**Camk1 Calcium/calmodulin-dependent protein kinase type 1, Rattus norvegicus**

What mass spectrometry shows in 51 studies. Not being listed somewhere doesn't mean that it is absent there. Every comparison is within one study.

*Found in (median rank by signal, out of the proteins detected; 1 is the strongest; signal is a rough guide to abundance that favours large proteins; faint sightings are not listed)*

- lateral septum  #560 of 3800 (1 study)
- neurointermediate lobe of pituitary  #830 of 7400 (2 studies, 750 to 900)
- NR8383 cells  #900 of 3700 (2 studies, 720 to 1100)
- INS-1E cells  #1700 of 10000 (1 study)
- brain  #1000 of 3300 (5 studies, 760 to 1500)
- nucleus accumbens  #1600 of 5900 (2 studies, 870 to 2300)
- NR8383 macrophages  #770 of 1300 (1 study)
- cortical neurons  #1500 of 4700 (1 study)
- INS-1 832/13 cells  #1200 of 3200 (1 study)
- spinal cord  #1600 of 4900 (3 studies, 1000 to 3900)
- bone marrow mesenchymal stromal cells  #2200 of 7300 (1 study)
- liver  #1600 of 3700 (5 studies, 1400 to 3200)
- left atrium  #2000 of 5600 (1 study)
- INS-1 cells  #1900 of 4600 (1 study)
- right atrium  #2200 of 5700 (1 study)
- PC12 cells  #1600 of 2900 (2 studies, 1000 to 2100)
- left ventricle  #2200 of 5400 (1 study)
- frontal cortex  #2300 of 5800 (2 studies, 2100 to 2600)
- spleen  #1700 of 2600 (1 study)
- right ventricle  #2400 of 5300 (1 study)
- medial amygdala  #2200 of 4500 (1 study)
- cardiomyocytes  #2100 of 4000 (3 studies, 1900 to 2700)
- astrocytes  #2000 of 3700 (1 study)
- cerebellar white matter  #2300 of 4900 (1 study)
- kidney  #2700 of 5400 (2 studies, 1800 to 3500)
- cerebellum molecular layer  #2700 of 5100 (1 study)
- hippocampus  #2600 of 4600 (6 studies, 990 to 3300)
- cultured neuronal cells  #3100 of 6300 (1 study)
- heart  #2700 of 4500 (6 studies, 770 to 4400)
- lung  #3000 of 5100 (3 studies, 1000 to 3100)
- submandibular gland  #3000 of 4700 (1 study)

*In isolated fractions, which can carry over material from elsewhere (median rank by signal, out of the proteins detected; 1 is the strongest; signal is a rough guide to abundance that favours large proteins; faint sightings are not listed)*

- INS-1E cells, cytoplasm  #790 of 6800 (1 study)

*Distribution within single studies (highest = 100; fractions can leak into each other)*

- brain 100, lung 42, spleen 18, liver 17, down to testis 8
- fractions of INS-1E cells: cytoplasm 100, whole 29, nucleus 3, membranes 1

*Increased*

- membrane-enriched fraction of rat L6 myoblast cell line differentiated into myotubes | 3 days of differentiation vs undifferentiated myoblasts | 1.3-fold (n=3)
- membrane-enriched fraction of rat L6 myoblast cell line differentiated into myotubes | 7-day myotubes vs undifferentiated myoblasts | 1.5-fold (n=3)

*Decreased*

- rat RCS chondrosarcoma cells | Torin1 vs untreated, Fam134a knockout | 2.1-fold (n=4)

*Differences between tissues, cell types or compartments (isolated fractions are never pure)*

- Rattus norvegicus INS-1E cells | cytoplasm vs total lysate | 2.6-fold higher (n=3)
- Rattus norvegicus INS-1E cells | membrane fraction vs total lysate | 31-fold lower (n=3)
- Rattus norvegicus INS-1E cells | nucleus vs total lysate | 9.6-fold lower (n=3)
- Rattus norvegicus | kidney vs lung | 2.7-fold lower (n=8, technical repeats)
- Rattus norvegicus | liver vs brain | 6-fold lower (n=8, technical repeats)